# infB (Translation initiation factor IF-2) in Streptomyces coelicolor

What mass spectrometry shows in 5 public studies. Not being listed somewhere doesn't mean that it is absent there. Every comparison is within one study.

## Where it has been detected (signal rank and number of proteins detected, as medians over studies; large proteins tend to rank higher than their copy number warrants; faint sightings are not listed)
cultured cells	rank 92 of 1900 (4 studies, 59 to 280)

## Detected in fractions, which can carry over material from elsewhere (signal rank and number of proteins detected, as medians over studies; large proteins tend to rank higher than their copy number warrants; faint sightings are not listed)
cultured cells, 70S ribosome fraction	rank 43 of 390 (1 study)

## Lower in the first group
65 h vs 33 h after inoculation (after vs before phosphate depletion), in mycelium of Streptomyces coelicolor M1152 from batch fermentations: 1.7× (n=3)